Title: Felis catus MAPRE2 (Microtubule associated protein RP/EB family member 2)

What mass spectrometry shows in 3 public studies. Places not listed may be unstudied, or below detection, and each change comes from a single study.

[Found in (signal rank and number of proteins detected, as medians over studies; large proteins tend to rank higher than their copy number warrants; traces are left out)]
• oocytes — no. 480 of 3200 (1 study)
• brain — no. 680 of 1300 (1 study)
• renal cortex — no. 1300 of 2600 (1 study)
• renal medulla — no. 1500 of 2400 (1 study)